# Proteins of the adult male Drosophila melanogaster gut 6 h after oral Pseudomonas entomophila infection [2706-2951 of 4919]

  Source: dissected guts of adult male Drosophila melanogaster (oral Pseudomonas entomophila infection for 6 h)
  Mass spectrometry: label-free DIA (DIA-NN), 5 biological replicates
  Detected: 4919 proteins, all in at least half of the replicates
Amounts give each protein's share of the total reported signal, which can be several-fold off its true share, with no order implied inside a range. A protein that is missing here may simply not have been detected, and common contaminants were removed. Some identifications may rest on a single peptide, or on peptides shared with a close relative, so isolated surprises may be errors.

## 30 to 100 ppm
Archease (Protein archease-like); Arl1 (ADP-ribosylation factor-like protein 1); BcDNA.LD23634 (BcDNA.LD23634); BcDNA:AT09463 (Uncharacterized protein, isoform A); Bet5 (Trafficking protein particle complex subunit); BNIP3 (BNIP3, isoform A); BVRA (Trans-1,2-dihydrobenzene-1,2-diol dehydrogenase); car (Vacuolar protein sorting-associated protein 33A); Cbs (Cystathionine beta-synthase); Cdk5 (Cyclin-dependent kinase 5 homolog); CG30491;CG30495 (NADP-retinol dehydrogenase); CG5969 (Vacuolar ATPase assembly integral membrane protein VMA21 homolog); Ddx1 (ATP-dependent RNA helicase Ddx1); Dmel\CG10973 (LD28549p); Dmel\CG14275 (Protein quiver); Dmel\CG14715 (Peptidylprolyl isomerase); Dmel\CG2091 (m7GpppX diphosphatase); Dmel\CG3909 (Uncharacterized protein); Dmel\CG4806 (LD27920p); Dmel\CG5597 (GH04238p); Dmel\CG6984 (Enoyl-CoA hydratase domain-containing protein 3, mitochondrial); Dmel\CG9663 (GH24286p).
Edem2 (alpha-1,2-Mannosidase); egl (Egalitarian, isoform B); FASN2 (Fatty acid synthase 2, isoform B); Glg1 (Golgi complex-localized glycoprotein 1, isoform B); GstZ1 (Probable maleylacetoacetate isomerase 1); Ibf1 (Insulator binding factor 1, isoform A); Idgf2 (Chitinase-like protein Idgf2); koi (Klaroid protein); l(3)76BDm (FI18195p1); LBR (Lamin-B receptor); lysS (Lysine--tRNA ligase) from Pseudomonas entomophila; mRpL38 (Mitochondrial ribosomal protein L38); mRpS21 (Mitochondrial ribosomal protein S21, isoform A); Mtx2 (LD33138p); Mur29B (Mucin related 29B); Mybbp1A (Myb-binding protein 1A); ncm (Pre-mRNA-splicing factor CWC22 homolog); Nup75 (Nuclear pore complex protein Nup75); Oga (O-GlcNAcase); opgG (Glucans biosynthesis protein G) from Pseudomonas entomophila; Otud6 (ubiquitinyl hydrolase 1); p115 (General vesicular transport factor p115).
Pgant4 (N-acetylgalactosaminyltransferase 4); PGRP-SB1 (Peptidoglycan-recognition protein SB1); pita (Zinc finger protein pita); RagC-D (GH16429p); RIOK1 (Serine/threonine-protein kinase RIO1); Roc1a (RING-box protein 1A); Rtf1 (RNA polymerase-associated protein Rtf1); slif (LD37241p); SpdS (Spermidine synthase, isoform A); Syx4 (Syntaxin-4); Vps20 (Vacuolar protein sorting 20, isoform A); Whamy (WHAMM and JMY related, isoform B).

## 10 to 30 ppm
aay (Phosphoserine phosphatase); accA (Acetyl-coenzyme A carboxylase carboxyl transferase subunit alpha) from Pseudomonas entomophila; Acp (GH10507p); Acp26Aa (Accessory gland-specific peptide 26Aa); Alg1 (ALG1, chitobiosyldiphosphodolichol beta-mannosyltransferase); Alg3 (Dolichyl-P-Man:Man5GlcNAc2-PP-dolichol alpha-1,3-mannosyltransferase Alg3); Alg7 (UDP-N-acetylglucosamine--dolichyl-phosphate N-acetylglucosaminephosphotransferase); Alp12 (Alkaline phosphatase); Alp9 (Alkaline phosphatase).
alpha-Est4 (Alpha-Esterase-4); Alsin2 (Putative RNA-binding protein Alsin2); anon-WO0118547.91 (SD04973p); anon-WO0140519.201 (LD40944p); APP-BP1 (Nedd8-activating enzyme E1 regulatory subunit); Arlr (Endoribonuclease Arlr); Ask1 (Apoptotic signal-regulating kinase 1, isoform C); ATP7 (P-type Cu(+) transporter); ATP8A (Phospholipid-transporting ATPase).
atpF (ATP synthase subunit b) from Pseudomonas entomophila; babos (Babos, isoform A); Bap55 (Brahma associated protein 55kD); BcDNA:GH07466 (Uncharacterized protein, isoform D); BcDNA:LD22339 (5'-deoxynucleotidase HDDC2); BEST:GM10035 (Uncharacterized protein, isoform C); betaG (IP10750p); BG:DS09217.4 (Leucine carboxyl methyltransferase 1); brm (ATP-dependent helicase brm).
btz (Protein CASC3); Bub3 (Bub3, isoform A); CalpB (Calpain-B); casp (Caspar, isoform A); cdi (Center divider, isoform A); CG11007 (Thioredoxin-related transmembrane protein 2 homolog); CG14261 (Uncharacterized protein, isoform G); CG15774 (FI04818p); CG17065 (N-acetylglucosamine-6-phosphate deacetylase).
CG2396 (FI03455p); CG33187 (Uncharacterized protein, isoform B); CG5021 (Uncharacterized Golgi apparatus membrane protein-like protein CG5021); CG5543 (Gastrulation defective protein 1 homolog); CG5641 (Interleukin enhancer-binding factor 2 homolog); CG6073 (Protein HGH1 homolog); CG7083 (PHAF1 protein CG7083); Coq4 (Ubiquinone biosynthesis protein COQ4 homolog, mitochondrial); Cpsf100 (Probable cleavage and polyadenylation specificity factor subunit 2).
Cyp313a4 (Probable cytochrome P450 313a4); Cyp6u1 (Probable cytochrome P450 6u1); Dgat2 (Acyltransferase); dhd (Thioredoxin-1); dlp (Dally-like, isoform A); Dmel\CG10418 (U6 snRNA-associated Sm-like protein LSm2); Dmel\CG11162 (Fatty acid hydroxylase domain-containing protein); Dmel\CG11679 (GM02445p); Dmel\CG12123 (GH02722p).
Dmel\CG12576 (RE18169p); Dmel\CG1271 (Putative glycerol kinase 5); Dmel\CG14450 (RE67859p); Dmel\CG14721 (Thiamine diphosphokinase); Dmel\CG15012 (GEO04055p1); Dmel\CG15818 (LP02603p); Dmel\CG16775 (DUF3421 domain-containing protein); Dmel\CG17266 (Peptidyl-prolyl cis-trans isomerase); Dmel\CG17660 (GH17801p).
Dmel\CG30054 (Guanine nucleotide-binding protein subunit alpha); Dmel\CG3246 (FI04421p); Dmel\CG3277 (Protein kinase domain-containing protein); Dmel\CG33510 (CHK domain-containing protein); Dmel\CG34176 (Uncharacterized protein); Dmel\CG3746 (GEO07911p1); Dmel\CG42240 (Uncharacterized protein, isoform B); Dmel\CG4593 (Coiled-coil domain-containing protein 25); Dmel\CG5913 (Protein FAM98B).
Dmel\CG6013 (GH10002p); Dmel\CG6337 (RE20049p); Dmel\CG6454 (Uncharacterized protein, isoform C); Dmel\CG6962 (LD28817p); Dmel\CG7084 (RH23644p); Dmel\CG7791 (Peptidase_M3 domain-containing protein); Dmel\CG7878 (RNA helicase); Dmel\CG8298 (Glycerol kinase); Dmel\CG8435 (Splicing factor YJU2).
Dmel\CG9171 (RE67001p); dMPC2 (Mitochondrial pyruvate carrier); DmRH27 (RNA helicase); emp (Epithelial membrane protein, isoform B); endos (Endosulfine, isoform A); Exo70 (Exocyst complex component 7); FucTC (Alpha-(1,3)-fucosyltransferase C); gatB (Aspartyl/glutamyl-tRNA(Asn/Gln) amidotransferase subunit B) from Pseudomonas entomophila; GCC185 (FI04457p).
GCS1 (Mannosyl-oligosaccharide glucosidase); gh06087 (Uncharacterized protein, isoform A); Gli (FI18641p1); glmU (Bifunctional protein GlmU) from Pseudomonas entomophila; Gs1l (Probable pseudouridine-5'-phosphatase); gzl (E3 ubiquitin-protein ligase Godzilla); Hcf (Host cell factor); hisC (Histidinol-phosphate aminotransferase) from Pseudomonas entomophila; hisS (Histidine--tRNA ligase) from Pseudomonas entomophila.
Hrd3 (HMG-coA reductase degradation 3, isoform A); imd (Protein immune deficiency); Ip259 (Ribosome biogenesis protein NSA2 homolog); iPLA2-VIA (Phospholipase A(2)); Irk1 (Inwardly rectifying potassium channel 1, isoform F); Iswi (Chromatin-remodeling complex ATPase chain Iswi); Kcmf1 (E3 ubiquitin-protein ligase Kcmf1); Lamtor1 (Ragulator complex protein LAMTOR1); LPCAT (Lysophosphatidylcholine acyltransferase).
lwr (Dorsal interacting protein 4); MCTS1 (Malignant T-cell-amplified sequence 1 homolog); mfas (FI19380p1); MFS16 (Major facilitator superfamily transporter 16, isoform B); mib2 (RING-type E3 ubiquitin transferase); mil (AT14585p); mindy3 (Ubiquitin carboxyl-terminal hydrolase MINDY-3 homolog); mip40 (LD06557p); mnmG (tRNA uridine 5-carboxymethylaminomethyl modification enzyme MnmG) from Pseudomonas entomophila.
mRpL41 (Large ribosomal subunit protein mL41); mRpL46 (39S ribosomal protein L46, mitochondrial); mRpL55 (Large ribosomal subunit protein mL55); mRpS6 (Small ribosomal subunit protein bS6m); mRRF1 (Ribosome-recycling factor, mitochondrial); mscL (Large-conductance mechanosensitive channel) from Pseudomonas entomophila; Mtmr6 (Phosphatidylinositol-3-phosphate phosphatase); Muc11A (Mucin 11A); murC (UDP-N-acetylmuramate--L-alanine ligase) from Pseudomonas entomophila.
mxt (Eukaryotic translation initiation factor 4E-binding protein Mextli); NC2alpha (Negative cofactor 2alpha); NdufAF4 (NADH dehydrogenase [ubiquinone] 1 alpha subcomplex assembly factor 4); Nelf-A (Negative elongation factor A); Nepl19 (Neprilysin-like 19); Nmd3 (60S ribosomal export protein NMD3); Npc2h (GEO08227p1); Ns1 (Guanine nucleotide-binding protein-like 3 homolog); Nup153 (Nuclear pore complex protein Nup153).
Nup54 (Probable nucleoporin Nup54); obg (GTPase Obg) from Pseudomonas entomophila; Ote (Otefin); p38a (Mitogen-activated protein kinase p38a); p38c (Putative mitogen-activated protein kinase 14C); par-6 (LD29223p); pds5 (Precocious dissociation of sisters 5, isoform A); Pfdn6 (Probable prefoldin subunit 6); pit (Probable ATP-dependent RNA helicase pitchoune).
Polr1F (RNA polymerase I subunit F); Polr2C (DNA-directed RNA polymerase II subunit RPB3); ppan (Protein Peter pan); Ptp61F (Tyrosine-protein phosphatase non-receptor type 61F); qkr58E-2 (Quaking related 58E-2, isoform A); Qsox1 (Sulfhydryl oxidase); RabX2 (CG2885); rbfA (Ribosome-binding factor A) from Pseudomonas entomophila; Rbp1-like (Rbp1-like, isoform B).
recA (Protein RecA) from Pseudomonas entomophila; rgn (Regeneration, isoform B); Rpe (Ribulose-phosphate 3-epimerase); RpL24-like (Probable ribosome biogenesis protein RLP24); rpmC (Large ribosomal subunit protein uL29) from Pseudomonas entomophila; Rtn4ip1 (NAD(P)H oxidoreductase RTN4IP1, mitochondrial); Sec20 (IP18173p); SKI3 (LP07472p); Slimp (Serine--tRNA synthetase-like protein Slimp).
smid (Smallminded, isoform A); SNRPG (Probable small nuclear ribonucleoprotein G); SP108 (FI06405p); Srrm234 (Serine-arginine repetitive matrix 2/3/4, isoform F); ssx (EG:132E8.1 protein); superdeath (Aminopeptidase); sws (Neuropathy target esterase sws); Syf2 (Pre-mRNA-splicing factor Syf2); Syx5 (Syntaxin-5).
Tao (Serine/threonine-protein kinase Tao); TfIIFalpha (General transcription factor IIF subunit 1); Tmem70 (Transmembrane protein 70 homolog, mitochondrial); Torsin (Torsin-like protein); TpnC25D (GEO07854p1); Tpr2 (Tetratricopeptide repeat protein 2); Tpst (Protein-tyrosine sulfotransferase); Tsp42Eq (FI23944p1); Tsr1 (Pre-rRNA-processing protein TSR1 homolog).
tst (LD23303p); UbcE2H (Ubiquitin-conjugating enzyme E2 H); ubiE (Ubiquinone/menaquinone biosynthesis C-methyltransferase UbiE) from Pseudomonas entomophila; ubl (Ubiquitin-like protein 5); Ublcp1 (Ubiquitin-like domain-containing CTD phosphatase 1); Ufsp2 (Probable Ufm1-specific protease 2); Uqcc1 (Ubiquinol-cytochrome c reductase complex assembly factor 1); Use1 (Vesicle transport protein USE1); vari (FI17352p1).
zetaTry (Trypsin zeta).